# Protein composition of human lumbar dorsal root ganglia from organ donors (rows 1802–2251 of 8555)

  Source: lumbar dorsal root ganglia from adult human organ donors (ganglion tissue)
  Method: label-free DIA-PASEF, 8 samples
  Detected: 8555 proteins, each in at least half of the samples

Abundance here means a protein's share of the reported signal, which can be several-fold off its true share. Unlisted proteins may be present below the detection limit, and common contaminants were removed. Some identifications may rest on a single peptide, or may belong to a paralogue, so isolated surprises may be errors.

| rank | symbol | amount (ppm) | detected in |
| --- | --- | --- | --- |
| 1802 | SNRPE | 77 | 8/8 |
| 1803 | TOR1AIP1 | 77 | 8/8 |
| 1804 | EIF2B1 | 77 | 8/8 |
| 1805 | CHMP2A | 77 | 8/8 |
| 1806 | THRAP3 | 77 | 8/8 |
| 1807 | ROCK1 | 77 | 8/8 |
| 1808 | SNX17 | 77 | 8/8 |
| 1809 | TMBIM1 | 77 | 8/8 |
| 1810 | VMA21 | 77 | 8/8 |
| 1811 | ACADSB | 76 | 8/8 |
| 1812 | EIF3F | 76 | 8/8 |
| 1813 | MAT2A | 76 | 8/8 |
| 1814 | ACYP2 | 76 | 8/8 |
| 1815 | COPS7A | 76 | 8/8 |
| 1816 | XPO1 | 76 | 8/8 |
| 1817 | SERPINE2 | 76 | 8/8 |
| 1818 | PDCD4 | 76 | 8/8 |
| 1819 | ENAH | 76 | 8/8 |
| 1820 | GSTT1 | 76 | 8/8 |
| 1821 | SEC61B | 76 | 8/8 |
| 1822 | MRAS | 76 | 8/8 |
| 1823 | TOMM34 | 76 | 8/8 |
| 1824 | LNPEP | 76 | 8/8 |
| 1825 | GCA | 76 | 8/8 |
| 1826 | SCIN | 76 | 8/8 |
| 1827 | SHFL | 76 | 8/8 |
| 1828 | SYNGR1 | 76 | 8/8 |
| 1829 | NDUFA8 | 76 | 8/8 |
| 1830 | G3BP1 | 75 | 8/8 |
| 1831 | RPA1 | 75 | 8/8 |
| 1832 | BCKDHA | 75 | 8/8 |
| 1833 | FRMD7 | 75 | 8/8 |
| 1834 | CAPRIN2 | 75 | 8/8 |
| 1835 | COL5A1 | 75 | 8/8 |
| 1836 | BASP1 | 75 | 8/8 |
| 1837 | CADPS | 75 | 8/8 |
| 1838 | TMEM97 | 75 | 8/8 |
| 1839 | PRKAA1 | 75 | 8/8 |
| 1840 | EMC1 | 75 | 8/8 |
| 1841 | CNPY2 | 75 | 8/8 |
| 1842 | NDUFB8 | 75 | 8/8 |
| 1843 | HUWE1 | 75 | 8/8 |
| 1844 | RAB21 | 74 | 8/8 |
| 1845 | SUCLG2 | 74 | 8/8 |
| 1846 | NOP56 | 74 | 8/8 |
| 1847 | HABP2 | 74 | 8/8 |
| 1848 | TMED4 | 74 | 8/8 |
| 1849 | MMRN2 | 74 | 8/8 |
| 1850 | SRPRB | 74 | 8/8 |
| 1851 | ACADS | 74 | 8/8 |
| 1852 | GLRX3 | 74 | 8/8 |
| 1853 | MCCC2 | 74 | 8/8 |
| 1854 | GRPEL1 | 74 | 8/8 |
| 1855 | APPL1 | 74 | 8/8 |
| 1856 | PLTP | 74 | 8/8 |
| 1857 | HSD17B11 | 74 | 8/8 |
| 1858 | DCPS | 74 | 8/8 |
| 1859 | ABCD3 | 74 | 8/8 |
| 1860 | JCHAIN | 74 | 8/8 |
| 1861 | ATXN10 | 74 | 8/8 |
| 1862 | XPOT | 74 | 8/8 |
| 1863 | NCLN | 73 | 8/8 |
| 1864 | RAB8A | 73 | 8/8 |
| 1865 | GTF2I | 73 | 8/8 |
| 1866 | PPP2R5B | 73 | 8/8 |
| 1867 | SCAMP4 | 73 | 8/8 |
| 1868 | MPP2 | 73 | 8/8 |
| 1869 | SPP1 | 73 | 8/8 |
| 1870 | NIN | 73 | 8/8 |
| 1871 | PEF1 | 73 | 8/8 |
| 1872 | SRRT | 73 | 8/8 |
| 1873 | STING1 | 73 | 8/8 |
| 1874 | CBX3 | 73 | 8/8 |
| 1875 | ASNS | 73 | 8/8 |
| 1876 | STK39 | 73 | 8/8 |
| 1877 | HNMT | 73 | 8/8 |
| 1878 | MMAB | 73 | 8/8 |
| 1879 | SULT1A1 | 73 | 8/8 |
| 1880 | BAG2 | 73 | 8/8 |
| 1881 | PRPF19 | 73 | 8/8 |
| 1882 | CDK5RAP3 | 73 | 8/8 |
| 1883 | IQGAP2 | 73 | 8/8 |
| 1884 | TIPRL | 73 | 8/8 |
| 1885 | TMEM205 | 73 | 8/8 |
| 1886 | EFNB1 | 73 | 8/8 |
| 1887 | VTA1 | 73 | 8/8 |
| 1888 | HAPLN2 | 73 | 8/8 |
| 1889 | CAP2 | 73 | 8/8 |
| 1890 | CAPRIN1 | 72 | 8/8 |
| 1891 | SHMT2 | 72 | 8/8 |
| 1892 | AP3B1 | 72 | 8/8 |
| 1893 | TFRC | 72 | 8/8 |
| 1894 | PCOLCE | 72 | 8/8 |
| 1895 | SF3B1 | 72 | 8/8 |
| 1896 | TOM1 | 72 | 8/8 |
| 1897 | EGFR | 72 | 8/8 |
| 1898 | MYOF | 72 | 8/8 |
| 1899 | GALNT2 | 72 | 8/8 |
| 1900 | PRKRA | 72 | 8/8 |
| 1901 | PFKFB2 | 72 | 8/8 |
| 1902 | RP2 | 72 | 8/8 |
| 1903 | ACTR10 | 72 | 8/8 |
| 1904 | TFAM | 72 | 8/8 |
| 1905 | EMC3 | 72 | 8/8 |
| 1906 | ERMP1 | 72 | 8/8 |
| 1907 | STS | 72 | 8/8 |
| 1908 | ISG15 | 71 | 8/8 |
| 1909 | OXR1 | 71 | 8/8 |
| 1910 | PLCD1 | 71 | 8/8 |
| 1911 | AKAP17A | 71 | 8/8 |
| 1912 | PITPNB | 71 | 8/8 |
| 1913 | ADAMTSL5 | 71 | 8/8 |
| 1914 | EIF5B | 71 | 8/8 |
| 1915 | RPA2 | 71 | 8/8 |
| 1916 | PSMD4 | 71 | 8/8 |
| 1917 | IPO5 | 71 | 8/8 |
| 1918 | NCSTN | 71 | 8/8 |
| 1919 | ARF6 | 71 | 8/8 |
| 1920 | NDUFA13 | 71 | 8/8 |
| 1921 | MAP2K2 | 71 | 8/8 |
| 1922 | HSDL2 | 71 | 8/8 |
| 1923 | PML | 71 | 8/8 |
| 1924 | LXN | 71 | 8/8 |
| 1925 | WDR61 | 71 | 8/8 |
| 1926 | ELMO1 | 71 | 8/8 |
| 1927 | LSAMP | 71 | 8/8 |
| 1928 | TSNAX | 70 | 8/8 |
| 1929 | PREB | 70 | 8/8 |
| 1930 | DST | 70 | 8/8 |
| 1931 | LGALS9 | 70 | 8/8 |
| 1932 | PLPBP | 70 | 8/8 |
| 1933 | COPS5 | 70 | 8/8 |
| 1934 | PDXP | 70 | 8/8 |
| 1935 | ATP1B2 | 70 | 8/8 |
| 1936 | SRSF6 | 70 | 8/8 |
| 1937 | PDLIM2 | 70 | 8/8 |
| 1938 | MTX1 | 70 | 8/8 |
| 1939 | FDFT1 | 70 | 8/8 |
| 1940 | SERPINA7 | 70 | 8/8 |
| 1941 | CLCC1 | 70 | 8/8 |
| 1942 | NASP | 70 | 8/8 |
| 1943 | TPP1 | 70 | 8/8 |
| 1944 | HIP1 | 70 | 8/8 |
| 1945 | MAGOH | 69 | 8/8 |
| 1946 | CBX1 | 69 | 8/8 |
| 1947 | NDRG3 | 69 | 8/8 |
| 1948 | OAS3 | 69 | 8/8 |
| 1949 | CYTH1 | 69 | 8/8 |
| 1950 | FAM98B | 69 | 8/8 |
| 1951 | COL4A1 | 69 | 8/8 |
| 1952 | HEXA | 69 | 8/8 |
| 1953 | TP53I3 | 69 | 8/8 |
| 1954 | FUBP3 | 69 | 8/8 |
| 1955 | PBDC1 | 69 | 8/8 |
| 1956 | UBA6 | 69 | 8/8 |
| 1957 | KHDRBS3 | 69 | 8/8 |
| 1958 | PSMF1 | 69 | 8/8 |
| 1959 | OXSR1 | 69 | 8/8 |
| 1960 | CUL5 | 69 | 8/8 |
| 1961 | CMTM5 | 69 | 8/8 |
| 1962 | MRPL15 | 69 | 8/8 |
| 1963 | THUMPD1 | 69 | 8/8 |
| 1964 | TMEM167A | 68 | 8/8 |
| 1965 | NDUFAF4 | 68 | 8/8 |
| 1966 | TM9SF2 | 68 | 8/8 |
| 1967 | CLEC3B | 68 | 8/8 |
| 1968 | RO60 | 68 | 8/8 |
| 1969 | CNIH4 | 68 | 8/8 |
| 1970 | SKIV2L | 68 | 8/8 |
| 1971 | CISD2 | 68 | 8/8 |
| 1972 | ISCU | 68 | 8/8 |
| 1973 | RPS27L | 68 | 8/8 |
| 1974 | PNP | 68 | 8/8 |
| 1975 | TWF2 | 68 | 8/8 |
| 1976 | ATP6V1C1 | 68 | 8/8 |
| 1977 | OSBP | 68 | 8/8 |
| 1978 | GBP2 | 68 | 8/8 |
| 1979 | GIT1 | 68 | 8/8 |
| 1980 | ANP32E | 68 | 8/8 |
| 1981 | PLSCR1 | 68 | 8/8 |
| 1982 | TGFB1I1 | 68 | 8/8 |
| 1983 | CADM2 | 68 | 8/8 |
| 1984 | CLDN19 | 68 | 8/8 |
| 1985 | ABHD16A | 68 | 8/8 |
| 1986 | C8B | 68 | 8/8 |
| 1987 | WDR64 | 68 | 6/8 |
| 1988 | GJC3 | 68 | 8/8 |
| 1989 | JAM2 | 68 | 8/8 |
| 1990 | EFHD2 | 67 | 8/8 |
| 1991 | RAB4B | 67 | 8/8 |
| 1992 | PAPSS1 | 67 | 8/8 |
| 1993 | PPM1F | 67 | 8/8 |
| 1994 | BCL2L2 | 67 | 8/8 |
| 1995 | AIP | 67 | 8/8 |
| 1996 | IL18 | 67 | 8/8 |
| 1997 | ERO1A | 67 | 8/8 |
| 1998 | BCAP29 | 67 | 8/8 |
| 1999 | C11orf68 | 67 | 8/8 |
| 2000 | SDC2 | 67 | 8/8 |
| 2001 | SFXN1 | 67 | 8/8 |
| 2002 | APOOL | 67 | 8/8 |
| 2003 | FERMT1 | 67 | 8/8 |
| 2004 | FHL2 | 67 | 8/8 |
| 2005 | GEMIN4 | 67 | 8/8 |
| 2006 | MTARC2 | 66 | 8/8 |
| 2007 | VPS26B | 66 | 8/8 |
| 2008 | ARL2 | 66 | 8/8 |
| 2009 | SNRPA1 | 66 | 8/8 |
| 2010 | CTSH | 66 | 8/8 |
| 2011 | RAB34 | 66 | 8/8 |
| 2012 | GM2A | 66 | 8/8 |
| 2013 | BOLA2 | 66 | 8/8 |
| 2014 | LRPAP1 | 66 | 8/8 |
| 2015 | CD58 | 66 | 8/8 |
| 2016 | NDUFS5 | 66 | 8/8 |
| 2017 | TIMM50 | 66 | 8/8 |
| 2018 | NTM | 66 | 8/8 |
| 2019 | RPL38 | 66 | 8/8 |
| 2020 | CHORDC1 | 66 | 8/8 |
| 2021 | DNAJA3 | 66 | 8/8 |
| 2022 | ACSS3 | 66 | 8/8 |
| 2023 | ALDH1A3 | 66 | 8/8 |
| 2024 | HNRNPUL1 | 66 | 8/8 |
| 2025 | AMPD2 | 66 | 8/8 |
| 2026 | NECAP2 | 66 | 8/8 |
| 2027 | IPO7 | 66 | 8/8 |
| 2028 | THEM6 | 66 | 8/8 |
| 2029 | SFT2D2 | 65 | 8/8 |
| 2030 | SLC25A25 | 65 | 8/8 |
| 2031 | S100A9 | 65 | 8/8 |
| 2032 | SNX27 | 65 | 8/8 |
| 2033 | IGLV8-61 | 65 | 6/8 |
| 2034 | C9orf64 | 65 | 8/8 |
| 2035 | PPM1A | 65 | 8/8 |
| 2036 | EIF4G2 | 65 | 8/8 |
| 2037 | SLC25A22 | 65 | 8/8 |
| 2038 | SF1 | 65 | 8/8 |
| 2039 | SWAP70 | 65 | 8/8 |
| 2040 | TMED5 | 65 | 8/8 |
| 2041 | PPIG | 65 | 8/8 |
| 2042 | PVALB | 65 | 8/8 |
| 2043 | DHRS4 | 65 | 8/8 |
| 2044 | CPLX2 | 65 | 8/8 |
| 2045 | CYP27A1 | 65 | 8/8 |
| 2046 | CYBB | 65 | 8/8 |
| 2047 | RAB23 | 65 | 8/8 |
| 2048 | ENPP4 | 65 | 8/8 |
| 2049 | RBM39 | 65 | 8/8 |
| 2050 | SCFD1 | 65 | 8/8 |
| 2051 | ANKFY1 | 65 | 8/8 |
| 2052 | GUK1 | 65 | 8/8 |
| 2053 | SRP68 | 65 | 8/8 |
| 2054 | EIF2AK2 | 64 | 8/8 |
| 2055 | CDH11 | 64 | 8/8 |
| 2056 | FRMD8 | 64 | 8/8 |
| 2057 | SYVN1 | 64 | 8/8 |
| 2058 | ITPA | 64 | 8/8 |
| 2059 | YBX3 | 64 | 8/8 |
| 2060 | STIM1 | 64 | 8/8 |
| 2061 | RUSF1 | 64 | 8/8 |
| 2062 | CPLX1 | 64 | 8/8 |
| 2063 | DCLK1 | 64 | 8/8 |
| 2064 | SQSTM1 | 64 | 8/8 |
| 2065 | KANK4 | 64 | 8/8 |
| 2066 | ALG2 | 64 | 8/8 |
| 2067 | DPP3 | 64 | 8/8 |
| 2068 | UBA2 | 64 | 8/8 |
| 2069 | PPP3R1 | 64 | 8/8 |
| 2070 | LRRC57 | 64 | 8/8 |
| 2071 | CYB5B | 64 | 8/8 |
| 2072 | TK2 | 64 | 8/8 |
| 2073 | DDRGK1 | 64 | 8/8 |
| 2074 | NCAM2 | 64 | 8/8 |
| 2075 | MGLL | 63 | 8/8 |
| 2076 | MAMDC2 | 63 | 8/8 |
| 2077 | ACAD9 | 63 | 8/8 |
| 2078 | SMC3 | 63 | 8/8 |
| 2079 | KIF2A | 63 | 8/8 |
| 2080 | STAU1 | 63 | 8/8 |
| 2081 | IQCB1 | 63 | 8/8 |
| 2082 | CIAPIN1 | 63 | 8/8 |
| 2083 | ATG7 | 63 | 8/8 |
| 2084 | YKT6 | 63 | 8/8 |
| 2085 | MAP2 | 63 | 8/8 |
| 2086 | CSNK2A1 | 63 | 8/8 |
| 2087 | RAB9A | 63 | 8/8 |
| 2088 | SLK | 63 | 8/8 |
| 2089 | GPX4 | 63 | 8/8 |
| 2090 | FDX1 | 63 | 8/8 |
| 2091 | PITRM1 | 63 | 8/8 |
| 2092 | ANTXR2 | 63 | 8/8 |
| 2093 | ADI1 | 63 | 8/8 |
| 2094 | GNS | 63 | 8/8 |
| 2095 | ETF1 | 63 | 8/8 |
| 2096 | UBL5 | 63 | 8/8 |
| 2097 | ALDH18A1 | 63 | 8/8 |
| 2098 | ABI1 | 63 | 8/8 |
| 2099 | ABCE1 | 63 | 8/8 |
| 2100 | FXR2 | 63 | 8/8 |
| 2101 | FHOD1 | 63 | 8/8 |
| 2102 | CLASP1 | 63 | 8/8 |
| 2103 | SMC1A | 63 | 8/8 |
| 2104 | LGMN | 63 | 8/8 |
| 2105 | UBXN4 | 63 | 8/8 |
| 2106 | CCDC6 | 63 | 8/8 |
| 2107 | PPL | 63 | 8/8 |
| 2108 | LIN7C | 63 | 8/8 |
| 2109 | ITPR3 | 62 | 8/8 |
| 2110 | PDP1 | 62 | 8/8 |
| 2111 | ELAVL3 | 62 | 8/8 |
| 2112 | ERGIC1 | 62 | 8/8 |
| 2113 | MYEF2 | 62 | 8/8 |
| 2114 | MBOAT7 | 62 | 8/8 |
| 2115 | NDUFA5 | 62 | 8/8 |
| 2116 | ELAVL2 | 62 | 8/8 |
| 2117 | PGM3 | 62 | 8/8 |
| 2118 | BCS1L | 62 | 8/8 |
| 2119 | NACAD | 62 | 8/8 |
| 2120 | TNS2 | 62 | 8/8 |
| 2121 | PSPC1 | 62 | 8/8 |
| 2122 | CES1 | 62 | 8/8 |
| 2123 | NDUFB6 | 62 | 8/8 |
| 2124 | RABL3 | 62 | 8/8 |
| 2125 | AP1S2 | 62 | 8/8 |
| 2126 | ARGLU1 | 62 | 8/8 |
| 2127 | PACS1 | 62 | 8/8 |
| 2128 | TIA1 | 62 | 8/8 |
| 2129 | PRDM10 | 62 | 8/8 |
| 2130 | CORO7 | 62 | 8/8 |
| 2131 | PPP1R18 | 62 | 8/8 |
| 2132 | PDCD5 | 62 | 8/8 |
| 2133 | AGK | 62 | 8/8 |
| 2134 | YTHDF1 | 62 | 8/8 |
| 2135 | TOP1 | 61 | 8/8 |
| 2136 | GDAP1 | 61 | 8/8 |
| 2137 | IFIT2 | 61 | 8/8 |
| 2138 | TBC1D17 | 61 | 8/8 |
| 2139 | GFUS | 61 | 8/8 |
| 2140 | LIMCH1 | 61 | 8/8 |
| 2141 | SLC4A4 | 61 | 8/8 |
| 2142 | GATD1 | 61 | 8/8 |
| 2143 | TMEM126A | 61 | 8/8 |
| 2144 | HMOX2 | 61 | 8/8 |
| 2145 | COLGALT1 | 61 | 8/8 |
| 2146 | BAG3 | 61 | 8/8 |
| 2147 | TMEM119 | 61 | 8/8 |
| 2148 | TMOD3 | 61 | 8/8 |
| 2149 | TWF1 | 61 | 8/8 |
| 2150 | SF3A1 | 61 | 8/8 |
| 2151 | STX4 | 61 | 8/8 |
| 2152 | ARFIP1 | 61 | 8/8 |
| 2153 | ITPK1 | 61 | 8/8 |
| 2154 | PURB | 61 | 8/8 |
| 2155 | LPIN1 | 61 | 8/8 |
| 2156 | IDI1 | 61 | 8/8 |
| 2157 | NIF3L1 | 61 | 8/8 |
| 2158 | PSMD8 | 60 | 8/8 |
| 2159 | DTNA | 60 | 8/8 |
| 2160 | RBP7 | 60 | 8/8 |
| 2161 | PRMT1 | 60 | 8/8 |
| 2162 | BPNT1 | 60 | 8/8 |
| 2163 | SLC12A2 | 60 | 8/8 |
| 2164 | RALB | 60 | 8/8 |
| 2165 | GCDH | 60 | 8/8 |
| 2166 | WASHC4 | 60 | 8/8 |
| 2167 | UFM1 | 60 | 8/8 |
| 2168 | EXOC4 | 60 | 8/8 |
| 2169 | RTL8C | 60 | 8/8 |
| 2170 | DAP3 | 60 | 8/8 |
| 2171 | NAE1 | 60 | 8/8 |
| 2172 | DR1 | 60 | 8/8 |
| 2173 | XPO7 | 60 | 8/8 |
| 2174 | LANCL2 | 60 | 8/8 |
| 2175 | OPTN | 60 | 8/8 |
| 2176 | TUBG1 | 60 | 8/8 |
| 2177 | FRZB | 60 | 8/8 |
| 2178 | TCEA1 | 60 | 8/8 |
| 2179 | PPME1 | 60 | 8/8 |
| 2180 | RPS17 | 60 | 8/8 |
| 2181 | HINT2 | 59 | 8/8 |
| 2182 | SNRPD3 | 59 | 8/8 |
| 2183 | CAB39L | 59 | 8/8 |
| 2184 | SF3A2 | 59 | 8/8 |
| 2185 | ZFR | 59 | 8/8 |
| 2186 | TRIQK | 59 | 8/8 |
| 2187 | PSMB5 | 59 | 8/8 |
| 2188 | DIRAS1 | 59 | 8/8 |
| 2189 | ROCK2 | 59 | 8/8 |
| 2190 | COX6C | 59 | 8/8 |
| 2191 | KIF3C | 59 | 8/8 |
| 2192 | ALDH5A1 | 59 | 8/8 |
| 2193 | PCCB | 59 | 8/8 |
| 2194 | ACOX1 | 59 | 8/8 |
| 2195 | PRPS1 | 59 | 8/8 |
| 2196 | NME3 | 59 | 8/8 |
| 2197 | CKAP5 | 59 | 8/8 |
| 2198 | MPC2 | 59 | 8/8 |
| 2199 | KIF5C | 59 | 8/8 |
| 2200 | EML4 | 59 | 8/8 |
| 2201 | FKBP10 | 59 | 8/8 |
| 2202 | GRSF1 | 59 | 8/8 |
| 2203 | ARHGEF6 | 58 | 8/8 |
| 2204 | ATAD3A | 58 | 8/8 |
| 2205 | KIAA1217 | 58 | 8/8 |
| 2206 | NEBL | 58 | 8/8 |
| 2207 | STK24 | 58 | 8/8 |
| 2208 | POGLUT1 | 58 | 8/8 |
| 2209 | COX5A | 58 | 8/8 |
| 2210 | IGLV7-43 | 58 | 8/8 |
| 2211 | RDH14 | 58 | 8/8 |
| 2212 | HDHD2 | 58 | 8/8 |
| 2213 | SMS | 58 | 8/8 |
| 2214 | SELENOP | 58 | 8/8 |
| 2215 | GFPT1 | 58 | 8/8 |
| 2216 | SELENOI | 58 | 8/8 |
| 2217 | CSNK2A2 | 58 | 8/8 |
| 2218 | POLR2A | 58 | 8/8 |
| 2219 | USP10 | 58 | 8/8 |
| 2220 | GET3 | 58 | 8/8 |
| 2221 | USP8 | 58 | 8/8 |
| 2222 | BNC2 | 58 | 8/8 |
| 2223 | FERMT3 | 58 | 8/8 |
| 2224 | TRIM25 | 58 | 8/8 |
| 2225 | NPLOC4 | 58 | 8/8 |
| 2226 | ANK2 | 58 | 8/8 |
| 2227 | PRPS2 | 58 | 8/8 |
| 2228 | PRCP | 58 | 8/8 |
| 2229 | EGFL8 | 58 | 8/8 |
| 2230 | MOB1A | 58 | 8/8 |
| 2231 | LRRC40 | 58 | 8/8 |
| 2232 | AP3M1 | 58 | 8/8 |
| 2233 | WASL | 58 | 8/8 |
| 2234 | LMF2 | 58 | 8/8 |
| 2235 | MYO1D | 58 | 8/8 |
| 2236 | SYNPO2 | 58 | 8/8 |
| 2237 | NFIC | 58 | 8/8 |
| 2238 | DNAJB2 | 57 | 8/8 |
| 2239 | TSG101 | 57 | 8/8 |
| 2240 | PLPP1 | 57 | 8/8 |
| 2241 | EFEMP2 | 57 | 8/8 |
| 2242 | SIRT2 | 57 | 8/8 |
| 2243 | ENTPD1 | 57 | 8/8 |
| 2244 | CACNA2D1 | 57 | 8/8 |
| 2245 | ISLR | 57 | 8/8 |
| 2246 | COL5A2 | 57 | 8/8 |
| 2247 | FKBP8 | 57 | 8/8 |
| 2248 | IGKV3D-15 | 57 | 8/8 |
| 2249 | CDK5 | 57 | 8/8 |
| 2250 | LIMS2 | 57 | 8/8 |
| 2251 | SH3KBP1 | 57 | 8/8 |